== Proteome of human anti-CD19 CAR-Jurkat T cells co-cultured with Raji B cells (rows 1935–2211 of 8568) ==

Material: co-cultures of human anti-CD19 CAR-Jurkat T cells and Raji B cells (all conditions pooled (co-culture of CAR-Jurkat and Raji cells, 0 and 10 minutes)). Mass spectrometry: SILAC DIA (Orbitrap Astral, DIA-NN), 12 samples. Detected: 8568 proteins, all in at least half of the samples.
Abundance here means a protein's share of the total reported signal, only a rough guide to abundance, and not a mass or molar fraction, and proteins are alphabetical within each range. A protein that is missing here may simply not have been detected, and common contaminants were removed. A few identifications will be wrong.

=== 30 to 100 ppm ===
{"symbol": "ABCD3", "accession": "P28288", "description": "ATP-binding cassette sub-family D member 3"}
{"symbol": "ABCF1", "accession": "Q8NE71", "description": "ATP-binding cassette sub-family F member 1"}
{"symbol": "ABHD14B", "accession": "Q96IU4", "description": "Putative protein-lysine deacylase ABHD14B"}
{"symbol": "ACAA2", "accession": "P42765", "description": "3-ketoacyl-CoA thiolase, mitochondrial"}
{"symbol": "ACOX1", "accession": "Q15067", "description": "Peroxisomal acyl-coenzyme A oxidase 1"}
{"symbol": "ACSF3", "accession": "Q4G176", "description": "Malonate--CoA ligase ACSF3, mitochondrial"}
{"symbol": "ADRM1", "accession": "Q16186", "description": "Proteasomal ubiquitin receptor ADRM1"}
{"symbol": "AMMECR1", "accession": "Q9Y4X0", "description": "Nuclear protein AMMECR1"}
{"symbol": "ANKRD17", "accession": "O75179", "description": "Ankyrin repeat domain-containing protein 17"}
{"symbol": "AP3B1", "accession": "O00203", "description": "AP-3 complex subunit beta-1"}
{"symbol": "APIP", "accession": "Q96GX9", "description": "Methylthioribulose-1-phosphate dehydratase"}
{"symbol": "ARAP1", "accession": "Q96P48", "description": "Arf-GAP with Rho-GAP domain, ANK repeat and PH domain-containing protein 1"}
{"symbol": "ARFGEF1", "accession": "Q9Y6D6", "description": "Brefeldin A-inhibited guanine nucleotide-exchange protein 1"}
{"symbol": "ARGLU1", "accession": "Q9NWB6", "description": "Arginine and glutamate-rich protein 1"}
{"symbol": "ASB6", "accession": "Q9NWX5", "description": "Ankyrin repeat and SOCS box protein 6"}
{"symbol": "ASMTL", "accession": "O95671", "description": "Probable bifunctional dTTP/UTP pyrophosphatase/methyltransferase protein"}
{"symbol": "ATAD5", "accession": "Q96QE3", "description": "ATPase family AAA domain-containing protein 5"}
{"symbol": "ATG7", "accession": "O95352", "description": "Ubiquitin-like modifier-activating enzyme ATG7"}
{"symbol": "ATP6V1E1", "accession": "P36543", "description": "V-type proton ATPase subunit E 1"}
{"symbol": "BDH1", "accession": "Q02338", "description": "D-beta-hydroxybutyrate dehydrogenase, mitochondrial"}
{"symbol": "BID", "accession": "P55957", "description": "BH3-interacting domain death agonist"}
{"symbol": "BLM", "accession": "P54132", "description": "RecQ-like DNA helicase BLM"}
{"symbol": "BRPF1", "accession": "P55201", "description": "Peregrin"}
{"symbol": "C11orf98", "accession": "E9PRG8", "description": "Uncharacterized protein C11orf98"}
{"symbol": "CARM1", "accession": "Q86X55", "description": "Histone-arginine methyltransferase CARM1"}
{"symbol": "CASP3", "accession": "P42574", "description": "Caspase-3"}
{"symbol": "CCZ1B/CCZ1", "accession": "P86790", "description": "Vacuolar fusion protein CCZ1 homolog B"}
{"symbol": "CD1D", "accession": "P15813", "description": "Antigen-presenting glycoprotein CD1d"}
{"symbol": "CD2AP", "accession": "Q9Y5K6", "description": "CD2-associated protein"}
{"symbol": "CDC20", "accession": "Q12834", "description": "Cell division cycle protein 20 homolog"}
{"symbol": "CDK5", "accession": "Q00535", "description": "Cyclin-dependent kinase 5"}
{"symbol": "CEP112", "accession": "Q8N8E3", "description": "Centrosomal protein of 112 kDa"}
{"symbol": "CEP250", "accession": "Q9BV73", "description": "Centrosome-associated protein CEP250"}
{"symbol": "CHML", "accession": "P26374", "description": "Rab proteins geranylgeranyltransferase component A 2"}
{"symbol": "CHMP1A", "accession": "Q9HD42", "description": "Charged multivesicular body protein 1a"}
{"symbol": "CLPB", "accession": "Q9H078", "description": "Mitochondrial disaggregase"}
{"symbol": "COG1", "accession": "Q8WTW3", "description": "Conserved oligomeric Golgi complex subunit 1"}
{"symbol": "COPS5", "accession": "Q92905", "description": "COP9 signalosome complex subunit 5"}
{"symbol": "CPSF3", "accession": "Q9UKF6", "description": "Cleavage and polyadenylation specificity factor subunit 3"}
{"symbol": "CSRP1", "accession": "P21291", "description": "Cysteine and glycine-rich protein 1"}
{"symbol": "CTR9", "accession": "Q6PD62", "description": "RNA polymerase-associated protein CTR9 homolog"}
{"symbol": "CTSH", "accession": "P09668", "description": "Pro-cathepsin H"}
{"symbol": "CUL4A", "accession": "Q13619", "description": "Cullin-4A"}
{"symbol": "CZIB", "accession": "Q9NWV4", "description": "CXXC motif containing zinc binding protein"}
{"symbol": "DAD1", "accession": "P61803", "description": "Dolichyl-diphosphooligosaccharide--protein glycosyltransferase subunit DAD1"}
{"symbol": "DCXR", "accession": "Q7Z4W1", "description": "L-xylulose reductase"}
{"symbol": "DDX3Y", "accession": "O15523", "description": "ATP-dependent RNA helicase DDX3Y"}
{"symbol": "DDX50", "accession": "Q9BQ39", "description": "ATP-dependent RNA helicase DDX50"}
{"symbol": "DENR", "accession": "O43583", "description": "Density-regulated protein"}
{"symbol": "DERL1", "accession": "Q9BUN8", "description": "Derlin-1"}
{"symbol": "DHX29", "accession": "Q7Z478", "description": "ATP-dependent RNA helicase DHX29"}
{"symbol": "DHX8", "accession": "Q14562", "description": "ATP-dependent RNA helicase DHX8"}
{"symbol": "DMXL2", "accession": "Q8TDJ6", "description": "DmX-like protein 2"}
{"symbol": "DNAAF5", "accession": "Q86Y56", "description": "Dynein axonemal assembly factor 5"}
{"symbol": "DNAJB11", "accession": "Q9UBS4", "description": "DnaJ homolog subfamily B member 11"}
{"symbol": "DNAJC11", "accession": "Q9NVH1", "description": "DnaJ homolog subfamily C member 11"}
{"symbol": "DNAJC21", "accession": "Q5F1R6", "description": "DnaJ homolog subfamily C member 21"}
{"symbol": "ECT2", "accession": "Q9H8V3", "description": "Protein ECT2"}
{"symbol": "EDC4", "accession": "Q6P2E9", "description": "Enhancer of mRNA-decapping protein 4"}
{"symbol": "EIF1AY", "accession": "O14602", "description": "Eukaryotic translation initiation factor 1A, Y-chromosomal"}
{"symbol": "EMC1", "accession": "Q8N766", "description": "ER membrane protein complex subunit 1"}
{"symbol": "EPB41L2", "accession": "O43491", "description": "Band 4.1-like protein 2"}
{"symbol": "ESYT1", "accession": "Q9BSJ8", "description": "Extended synaptotagmin-1"}
{"symbol": "ETHE1", "accession": "O95571", "description": "Persulfide dioxygenase ETHE1, mitochondrial"}
{"symbol": "EXOSC5", "accession": "Q9NQT4", "description": "Exosome complex component RRP46"}
{"symbol": "EZH2", "accession": "Q15910", "description": "Histone-lysine N-methyltransferase EZH2"}
{"symbol": "FAF1", "accession": "Q9UNN5", "description": "FAS-associated factor 1"}
{"symbol": "FAF2", "accession": "Q96CS3", "description": "FAS-associated factor 2"}
{"symbol": "FAM107B", "accession": "Q9H098", "description": "Protein FAM107B"}
{"symbol": "FAM162A", "accession": "Q96A26", "description": "Protein FAM162A"}
{"symbol": "FAM50A", "accession": "Q14320", "description": "Protein FAM50A"}
{"symbol": "FKBP5", "accession": "Q13451", "description": "Peptidyl-prolyl cis-trans isomerase FKBP5"}
{"symbol": "FMNL1", "accession": "O95466", "description": "Formin-like protein 1"}
{"symbol": "FNTB", "accession": "P49356", "description": "Protein farnesyltransferase subunit beta"}
{"symbol": "FSAF1", "accession": "Q8NDD1", "description": "40S small subunit processome assembly factor 1"}
{"symbol": "FYCO1", "accession": "Q9BQS8", "description": "FYVE and coiled-coil domain-containing protein 1"}
{"symbol": "GALNT12", "accession": "Q8IXK2", "description": "Polypeptide N-acetylgalactosaminyltransferase 12"}
{"symbol": "GCDH", "accession": "Q92947", "description": "Glutaryl-CoA dehydrogenase, mitochondrial"}
{"symbol": "GGA2", "accession": "Q9UJY4", "description": "ADP-ribosylation factor-binding protein GGA2"}
{"symbol": "GIPC1", "accession": "O14908", "description": "PDZ domain-containing protein GIPC1"}
{"symbol": "GLG1", "accession": "Q92896", "description": "Golgi apparatus protein 1"}
{"symbol": "GLUL", "accession": "P15104", "description": "Glutamine synthetase"}
{"symbol": "GLYR1", "accession": "Q49A26", "description": "Cytokine-like nuclear factor N-PAC"}
{"symbol": "GMPPB", "accession": "Q9Y5P6", "description": "Mannose-1-phosphate guanylyltransferase catalytic subunit beta"}
{"symbol": "GNAS", "accession": "P63092", "description": "Guanine nucleotide-binding protein G(s) subunit alpha isoforms short"}
{"symbol": "GOLM1", "accession": "Q8NBJ4", "description": "Golgi membrane protein 1"}
{"symbol": "GSS", "accession": "P48637", "description": "Glutathione synthetase"}
{"symbol": "GSTM3", "accession": "P21266", "description": "Glutathione S-transferase Mu 3"}
{"symbol": "HDAC2", "accession": "Q92769", "description": "Histone deacetylase 2"}
{"symbol": "HDHD2", "accession": "Q9H0R4", "description": "Haloacid dehalogenase-like hydrolase domain-containing protein 2"}
{"symbol": "HEATR1", "accession": "Q9H583", "description": "HEAT repeat-containing protein 1"}
{"symbol": "HEATR6", "accession": "Q6AI08", "description": "HEAT repeat-containing protein 6"}
{"symbol": "HMGN5", "accession": "P82970", "description": "High mobility group nucleosome-binding domain-containing protein 5"}
{"symbol": "HMMR", "accession": "O75330", "description": "Hyaluronan mediated motility receptor"}
{"symbol": "HSD17B11", "accession": "Q8NBQ5", "description": "Estradiol 17-beta-dehydrogenase 11"}
{"symbol": "HSPA4L", "accession": "O95757", "description": "Heat shock 70 kDa protein 4L"}
{"symbol": "IFT22", "accession": "Q9H7X7", "description": "Intraflagellar transport protein 22 homolog"}
{"symbol": "IMP3", "accession": "Q9NV31", "description": "U3 small nucleolar ribonucleoprotein protein IMP3"}
{"symbol": "IRGQ", "accession": "Q8WZA9", "description": "Immunity-related GTPase family Q protein"}
{"symbol": "IST1", "accession": "P53990", "description": "IST1 homolog"}
{"symbol": "IWS1", "accession": "Q96ST2", "description": "Protein IWS1 homolog"}
{"symbol": "KHDRBS3", "accession": "O75525", "description": "KH domain-containing, RNA-binding, signal transduction-associated protein 3"}
{"symbol": "KLC2", "accession": "Q9H0B6", "description": "Kinesin light chain 2"}
{"symbol": "LHPP", "accession": "Q9H008", "description": "Phospholysine phosphohistidine inorganic pyrophosphate phosphatase"}
{"symbol": "LIMK2", "accession": "P53671", "description": "LIM domain kinase 2"}
{"symbol": "LNPEP", "accession": "Q9UIQ6", "description": "Leucyl-cystinyl aminopeptidase"}
{"symbol": "LRRC14", "accession": "Q15048", "description": "Leucine-rich repeat-containing protein 14"}
{"symbol": "LRRC57", "accession": "Q8N9N7", "description": "Leucine-rich repeat-containing protein 57"}
{"symbol": "LUC7L3", "accession": "O95232", "description": "Luc7-like protein 3"}
{"symbol": "LZIC", "accession": "Q8WZA0", "description": "Protein LZIC"}
{"symbol": "MACROD1", "accession": "Q9BQ69", "description": "ADP-ribose glycohydrolase MACROD1"}
{"symbol": "MAP1S", "accession": "Q66K74", "description": "Microtubule-associated protein 1S"}
{"symbol": "MBOAT7", "accession": "Q96N66", "description": "Membrane-bound acylglycerophosphatidylinositol O-acyltransferase MBOAT7"}
{"symbol": "MCCC2", "accession": "Q9HCC0", "description": "Methylcrotonoyl-CoA carboxylase beta chain, mitochondrial"}
{"symbol": "MCMBP", "accession": "Q9BTE3", "description": "Mini-chromosome maintenance complex-binding protein"}
{"symbol": "MDN1", "accession": "Q9NU22", "description": "Midasin"}
{"symbol": "MED17", "accession": "Q9NVC6", "description": "Mediator of RNA polymerase II transcription subunit 17"}
{"symbol": "MESD", "accession": "Q14696", "description": "LRP chaperone MESD"}
{"symbol": "METAP1", "accession": "P53582", "description": "Methionine aminopeptidase 1"}
{"symbol": "MGMT", "accession": "P16455", "description": "Methylated-DNA--protein-cysteine methyltransferase"}
{"symbol": "MIA2", "accession": "Q96PC5", "description": "Melanoma inhibitory activity protein 2"}
{"symbol": "MLH1", "accession": "P40692", "description": "DNA mismatch repair protein Mlh1"}
{"symbol": "MME", "accession": "P08473", "description": "Neprilysin"}
{"symbol": "MOV10", "accession": "Q9HCE1", "description": "Helicase MOV-10"}
{"symbol": "MPP1", "accession": "Q00013", "description": "55 kDa erythrocyte membrane protein"}
{"symbol": "MRPL12", "accession": "P52815", "description": "Large ribosomal subunit protein bL12m"}
{"symbol": "MRPL15", "accession": "Q9P015", "description": "Large ribosomal subunit protein uL15m"}
{"symbol": "MRPL39", "accession": "Q9NYK5", "description": "Large ribosomal subunit protein mL39"}
{"symbol": "MRPL45", "accession": "Q9BRJ2", "description": "Large ribosomal subunit protein mL45"}
{"symbol": "MRPL46", "accession": "Q9H2W6", "description": "Large ribosomal subunit protein mL46"}
{"symbol": "MRPS24", "accession": "Q96EL2", "description": "Small ribosomal subunit protein uS3m"}
{"symbol": "MRPS5", "accession": "P82675", "description": "Small ribosomal subunit protein uS5m"}
{"symbol": "MRPS6", "accession": "P82932", "description": "Small ribosomal subunit protein bS6m"}
{"symbol": "MSH3", "accession": "P20585", "description": "DNA mismatch repair protein Msh3"}
{"symbol": "MT-ATP8", "accession": "P03928", "description": "ATP synthase F(0) complex subunit 8"}
{"symbol": "MT2A", "accession": "P02795", "description": "Metallothionein-2"}
{"symbol": "MTPN", "accession": "P58546", "description": "Myotrophin"}
{"symbol": "NAA10", "accession": "P41227", "description": "N-alpha-acetyltransferase 10"}
{"symbol": "NAE1", "accession": "Q13564", "description": "NEDD8-activating enzyme E1 regulatory subunit"}
{"symbol": "NBEAL2", "accession": "Q6ZNJ1", "description": "Neurobeachin-like protein 2"}
{"symbol": "NCLN", "accession": "Q969V3", "description": "BOS complex subunit NCLN"}
{"symbol": "NCOA2", "accession": "Q15596", "description": "Nuclear receptor coactivator 2"}
{"symbol": "NCOR1", "accession": "O75376", "description": "Nuclear receptor corepressor 1"}
{"symbol": "NDUFA10", "accession": "O95299", "description": "NADH dehydrogenase [ubiquinone] 1 alpha subcomplex subunit 10, mitochondrial"}
{"symbol": "NDUFAF3", "accession": "Q9BU61", "description": "NADH dehydrogenase [ubiquinone] 1 alpha subcomplex assembly factor 3"}
{"symbol": "NDUFS5", "accession": "O43920", "description": "NADH dehydrogenase [ubiquinone] iron-sulfur protein 5"}
{"symbol": "NNT", "accession": "Q13423", "description": "NAD(P) transhydrogenase, mitochondrial"}
{"symbol": "NOB1", "accession": "Q9ULX3", "description": "RNA-binding protein NOB1"}
{"symbol": "NOC4L", "accession": "Q9BVI4", "description": "Nucleolar complex protein 4 homolog"}
{"symbol": "NRAS", "accession": "P01111", "description": "GTPase NRas"}
{"symbol": "NUP133", "accession": "Q8WUM0", "description": "Nuclear pore complex protein Nup133"}
{"symbol": "NUP54", "accession": "Q7Z3B4", "description": "Nucleoporin p54"}
{"symbol": "OGFR", "accession": "Q9NZT2", "description": "Opioid growth factor receptor"}
{"symbol": "ORC3", "accession": "Q9UBD5", "description": "Origin recognition complex subunit 3"}
{"symbol": "OSBP", "accession": "P22059", "description": "Oxysterol-binding protein 1"}
{"symbol": "OSBPL10", "accession": "Q9BXB5", "description": "Oxysterol-binding protein-related protein 10"}
{"symbol": "OXA1L", "accession": "Q15070", "description": "Mitochondrial inner membrane protein OXA1L"}
{"symbol": "PACSIN2", "accession": "Q9UNF0", "description": "Protein kinase C and casein kinase substrate in neurons protein 2"}
{"symbol": "PAFAH2", "accession": "Q99487", "description": "Platelet-activating factor acetylhydrolase 2, cytoplasmic"}
{"symbol": "PAPSS1", "accession": "O43252", "description": "Bifunctional 3'-phosphoadenosine 5'-phosphosulfate synthase 1"}
{"symbol": "PCBP3", "accession": "P57721", "description": "Poly(rC)-binding protein 3"}
{"symbol": "PDCD2L", "accession": "Q9BRP1", "description": "Programmed cell death protein 2-like"}
{"symbol": "PDE12", "accession": "Q6L8Q7", "description": "2',5'-phosphodiesterase 12"}
{"symbol": "PDLIM5", "accession": "Q96HC4", "description": "PDZ and LIM domain protein 5"}
{"symbol": "PDSS2", "accession": "Q86YH6", "description": "All trans-polyprenyl-diphosphate synthase PDSS2"}
{"symbol": "PDXP", "accession": "Q96GD0", "description": "Chronophin"}
{"symbol": "PFKL", "accession": "P17858", "description": "ATP-dependent 6-phosphofructokinase, liver type"}
{"symbol": "PGRMC1", "accession": "O00264", "description": "Membrane-associated progesterone receptor component 1"}
{"symbol": "PHF8", "accession": "Q9UPP1", "description": "Histone lysine demethylase PHF8"}
{"symbol": "PHKB", "accession": "Q93100", "description": "Phosphorylase b kinase regulatory subunit beta"}
{"symbol": "PHPT1", "accession": "Q9NRX4", "description": "14 kDa phosphohistidine phosphatase"}
{"symbol": "PHYKPL", "accession": "Q8IUZ5", "description": "5-phosphohydroxy-L-lysine phospho-lyase"}
{"symbol": "PI4K2A", "accession": "Q9BTU6", "description": "Phosphatidylinositol 4-kinase type 2-alpha"}
{"symbol": "PIN4", "accession": "Q9Y237", "description": "Peptidyl-prolyl cis-trans isomerase NIMA-interacting 4"}
{"symbol": "PM20D2", "accession": "Q8IYS1", "description": "Xaa-Arg dipeptidase"}
{"symbol": "PML", "accession": "P29590", "description": "Protein PML"}
{"symbol": "PMM2", "accession": "O15305", "description": "Phosphomannomutase 2"}
{"symbol": "PMVK", "accession": "Q15126", "description": "Phosphomevalonate kinase"}
{"symbol": "PNPLA4", "accession": "P41247", "description": "Patatin-like phospholipase domain-containing protein 4"}
{"symbol": "PNPO", "accession": "Q9NVS9", "description": "Pyridoxine-5'-phosphate oxidase"}
{"symbol": "POLA1", "accession": "P09884", "description": "DNA polymerase alpha catalytic subunit"}
{"symbol": "POLDIP2", "accession": "Q9Y2S7", "description": "Polymerase delta-interacting protein 2"}
{"symbol": "POLR2B", "accession": "P30876", "description": "DNA-directed RNA polymerase II subunit RPB2"}
{"symbol": "POLR2E", "accession": "P19388", "description": "DNA-directed RNA polymerases I, II, and III subunit RPABC1"}
{"symbol": "POLR2L", "accession": "P62875", "description": "DNA-directed RNA polymerases I, II, and III subunit RPABC5"}
{"symbol": "POR", "accession": "P16435", "description": "NADPH--cytochrome P450 reductase"}
{"symbol": "PPIE", "accession": "Q9UNP9", "description": "Peptidyl-prolyl cis-trans isomerase E"}
{"symbol": "PPP2R1B", "accession": "P30154", "description": "Serine/threonine-protein phosphatase 2A 65 kDa regulatory subunit A beta isoform"}
{"symbol": "PPP6C", "accession": "O00743", "description": "Serine/threonine-protein phosphatase 6 catalytic subunit"}
{"symbol": "PPP6R1", "accession": "Q9UPN7", "description": "Serine/threonine-protein phosphatase 6 regulatory subunit 1"}
{"symbol": "PPP6R3", "accession": "Q5H9R7", "description": "Serine/threonine-protein phosphatase 6 regulatory subunit 3"}
{"symbol": "PRKAR2A", "accession": "P13861", "description": "cAMP-dependent protein kinase type II-alpha regulatory subunit"}
{"symbol": "PRPF38A", "accession": "Q8NAV1", "description": "Pre-mRNA-splicing factor 38A"}
{"symbol": "PRRC2A", "accession": "P48634", "description": "Protein PRRC2A"}
{"symbol": "PSPH", "accession": "P78330", "description": "Phosphoserine phosphatase"}
{"symbol": "PTCD3", "accession": "Q96EY7", "description": "Small ribosomal subunit protein mS39"}
{"symbol": "PTER", "accession": "Q96BW5", "description": "N-acetyltaurine hydrolase"}
{"symbol": "PTPN11", "accession": "Q06124", "description": "Tyrosine-protein phosphatase non-receptor type 11"}
{"symbol": "PWP2", "accession": "Q15269", "description": "Periodic tryptophan protein 2 homolog"}
{"symbol": "QPRT", "accession": "Q15274", "description": "Nicotinate-nucleotide pyrophosphorylase [carboxylating]"}
{"symbol": "QTRT1", "accession": "Q9BXR0", "description": "Queuine tRNA-ribosyltransferase catalytic subunit 1"}
{"symbol": "RAB27A", "accession": "P51159", "description": "Ras-related protein Rab-27A"}
{"symbol": "RAB3D", "accession": "O95716", "description": "Ras-related protein Rab-3D"}
{"symbol": "RAB8B", "accession": "Q92930", "description": "Ras-related protein Rab-8B"}
{"symbol": "RABGAP1L", "accession": "Q5R372", "description": "Rab GTPase-activating protein 1-like"}
{"symbol": "RALA", "accession": "P11233", "description": "Ras-related protein Ral-A"}
{"symbol": "RALGAPA2", "accession": "Q2PPJ7", "description": "Ral GTPase-activating protein subunit alpha-2"}
{"symbol": "RASAL3", "accession": "Q86YV0", "description": "RAS protein activator like-3"}
{"symbol": "RBM6", "accession": "P78332", "description": "RNA-binding protein 6"}
{"symbol": "RBX1", "accession": "P62877", "description": "E3 ubiquitin-protein ligase RBX1"}
{"symbol": "RNF40", "accession": "O75150", "description": "E3 ubiquitin-protein ligase BRE1B"}
{"symbol": "RRP1", "accession": "P56182", "description": "Ribosomal RNA processing protein 1 homolog A"}
{"symbol": "RRP8", "accession": "O43159", "description": "Ribosomal RNA-processing protein 8"}
{"symbol": "RSL24D1", "accession": "Q9UHA3", "description": "Probable ribosome biogenesis protein RLP24"}
{"symbol": "RUSF1", "accession": "Q96GQ5", "description": "RUS family member 1"}
{"symbol": "SAR1B", "accession": "Q9Y6B6", "description": "Small COPII coat GTPase SAR1B"}
{"symbol": "SARM1", "accession": "Q6SZW1", "description": "NAD(+) hydrolase SARM1"}
{"symbol": "SCAF11", "accession": "Q99590", "description": "Protein SCAF11"}
{"symbol": "SCCPDH", "accession": "Q8NBX0", "description": "Saccharopine dehydrogenase-like oxidoreductase"}
{"symbol": "SEC13", "accession": "P55735", "description": "Protein SEC13 homolog"}
{"symbol": "SEC16A", "accession": "O15027", "description": "Protein transport protein Sec16A"}
{"symbol": "SF3A2", "accession": "Q15428", "description": "Splicing factor 3A subunit 2"}
{"symbol": "SF3B4", "accession": "Q15427", "description": "Splicing factor 3B subunit 4"}
{"symbol": "SH3GL1", "accession": "Q99961", "description": "Endophilin-A2"}
{"symbol": "SH3GLB2", "accession": "Q9NR46", "description": "Endophilin-B2"}
{"symbol": "SKIC8", "accession": "Q9GZS3", "description": "Superkiller complex protein 8"}
{"symbol": "SLC25A12", "accession": "O75746", "description": "Electrogenic aspartate/glutamate antiporter SLC25A12, mitochondrial"}
{"symbol": "SLC25A4", "accession": "P12235", "description": "ADP/ATP translocase 1"}
{"symbol": "SLC2A5", "accession": "P22732", "description": "Solute carrier family 2, facilitated glucose transporter member 5"}
{"symbol": "SMARCB1", "accession": "Q12824", "description": "SWI/SNF-related matrix-associated actin-dependent regulator of chromatin subfamily B member 1"}
{"symbol": "SMARCD1", "accession": "Q96GM5", "description": "SWI/SNF-related matrix-associated actin-dependent regulator of chromatin subfamily D member 1"}
{"symbol": "SMARCD2", "accession": "Q92925", "description": "SWI/SNF-related matrix-associated actin-dependent regulator of chromatin subfamily D member 2"}
{"symbol": "SMYD3", "accession": "Q9H7B4", "description": "Histone-lysine N-methyltransferase SMYD3"}
{"symbol": "SRPK1", "accession": "Q96SB4", "description": "SRSF protein kinase 1"}
{"symbol": "STK39", "accession": "Q9UEW8", "description": "STE20/SPS1-related proline-alanine-rich protein kinase"}
{"symbol": "STOML2", "accession": "Q9UJZ1", "description": "Stomatin-like protein 2, mitochondrial"}
{"symbol": "SUPT5H", "accession": "O00267", "description": "Transcription elongation factor SPT5"}
{"symbol": "SUPV3L1", "accession": "Q8IYB8", "description": "ATP-dependent RNA helicase SUPV3L1, mitochondrial"}
{"symbol": "TAF5", "accession": "Q15542", "description": "Transcription initiation factor TFIID subunit 5"}
{"symbol": "TANC1", "accession": "Q9C0D5", "description": "Protein TANC1"}
{"symbol": "TASOR2", "accession": "Q5VWN6", "description": "Protein TASOR 2"}
{"symbol": "TCF12", "accession": "Q99081", "description": "Transcription factor 12"}
{"symbol": "TCF7", "accession": "P36402", "description": "Transcription factor 7"}
{"symbol": "TFG", "accession": "Q92734", "description": "Protein TFG"}
{"symbol": "THADA", "accession": "Q6YHU6", "description": "tRNA (32-2'-O)-methyltransferase regulator THADA"}
{"symbol": "TIMM29", "accession": "Q9BSF4", "description": "Mitochondrial import inner membrane translocase subunit Tim29"}
{"symbol": "TM9SF4", "accession": "Q92544", "description": "Transmembrane 9 superfamily member 4"}
{"symbol": "TMA16", "accession": "Q96EY4", "description": "Translation machinery-associated protein 16"}
{"symbol": "TMED7", "accession": "Q9Y3B3", "description": "Transmembrane emp24 domain-containing protein 7"}
{"symbol": "TNPO3", "accession": "Q9Y5L0", "description": "Transportin-3"}
{"symbol": "TP53BP1", "accession": "Q12888", "description": "TP53-binding protein 1"}
{"symbol": "TRA2A", "accession": "Q13595", "description": "Transformer-2 protein homolog alpha"}
{"symbol": "TRIM25", "accession": "Q14258", "description": "E3 ubiquitin/ISG15 ligase TRIM25"}
{"symbol": "TRMT1", "accession": "Q9NXH9", "description": "tRNA (guanine(26)-N(2))-dimethyltransferase"}
{"symbol": "TRPV2", "accession": "Q9Y5S1", "description": "Transient receptor potential cation channel subfamily V member 2"}
{"symbol": "TSC2", "accession": "P49815", "description": "Tuberin"}
{"symbol": "TSEN54", "accession": "Q7Z6J9", "description": "tRNA-splicing endonuclease subunit Sen54"}
{"symbol": "TSR1", "accession": "Q2NL82", "description": "Pre-rRNA-processing protein TSR1 homolog"}
{"symbol": "UBASH3B", "accession": "Q8TF42", "description": "Ubiquitin-associated and SH3 domain-containing protein B"}
{"symbol": "UBE2J1", "accession": "Q9Y385", "description": "Ubiquitin-conjugating enzyme E2 J1"}
{"symbol": "UBE2L6", "accession": "O14933", "description": "Ubiquitin/ISG15-conjugating enzyme E2 L6"}
{"symbol": "UBLCP1", "accession": "Q8WVY7", "description": "Ubiquitin-like domain-containing CTD phosphatase 1"}
{"symbol": "UNC45A", "accession": "Q9H3U1", "description": "Protein unc-45 homolog A"}
{"symbol": "USP19", "accession": "O94966", "description": "Ubiquitin carboxyl-terminal hydrolase 19"}
{"symbol": "USP9X", "accession": "Q93008", "description": "Ubiquitin carboxyl-terminal hydrolase 9X"}
{"symbol": "UST", "accession": "Q9Y2C2", "description": "Uronyl 2-sulfotransferase"}
{"symbol": "WDR3", "accession": "Q9UNX4", "description": "WD repeat-containing protein 3"}
{"symbol": "WDR82", "accession": "Q6UXN9", "description": "WD repeat-containing protein 82"}
{"symbol": "WIPF1", "accession": "O43516", "description": "WAS/WASL-interacting protein family member 1"}
{"symbol": "WRN", "accession": "Q14191", "description": "Bifunctional 3'-5' exonuclease/ATP-dependent helicase WRN"}
{"symbol": "WRNIP1", "accession": "Q96S55", "description": "ATPase WRNIP1"}
{"symbol": "XAB2", "accession": "Q9HCS7", "description": "Pre-mRNA-splicing factor SYF1"}
{"symbol": "YKT6", "accession": "O15498", "description": "Synaptobrevin homolog YKT6"}
{"symbol": "YY1", "accession": "P25490", "description": "Transcriptional repressor protein YY1"}
{"symbol": "ZNF217", "accession": "O75362", "description": "Zinc finger protein 217"}
{"symbol": "ZNF277", "accession": "Q9NRM2", "description": "Zinc finger protein 277"}
{"symbol": "ZNF292", "accession": "O60281", "description": "Zinc finger protein 292"}